HSD17B10 – Uncharacterized protein, Gallus gallus

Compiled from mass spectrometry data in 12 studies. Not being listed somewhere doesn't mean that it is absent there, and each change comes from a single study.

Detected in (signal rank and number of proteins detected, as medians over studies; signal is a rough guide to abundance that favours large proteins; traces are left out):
* midbrain | no. 140 of 5800 (1 study)
* liver | no. 150 of 3300 (2 studies, 130 to 180)
* brain | no. 360 of 6300 (1 study)
* chondrogenic micromass culture | no. 370 of 5900 (1 study)
* skeletal muscle | no. 340 of 1000 (1 study)
* DT40 cells | no. 800 of 5100 (2 studies, 700 to 920)
* breast muscle | no. 710 of 1300 (1 study)
* embryonic fibroblasts | no. 970 of 2300 (1 study)
* bursa of Fabricius (Gallus gallus with Reticuloendotheliosis virus) | no. 2500 of 5600 (1 study)

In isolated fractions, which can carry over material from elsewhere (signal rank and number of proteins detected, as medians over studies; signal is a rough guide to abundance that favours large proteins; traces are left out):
* pectoralis major muscle, sarcoplasmic reticulum | no. 390 of 1700 (1 study)

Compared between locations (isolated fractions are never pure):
* migrasomes (trypsin) vs cell body, in Gallus gallus embryo cells: 2.3× higher (n=2)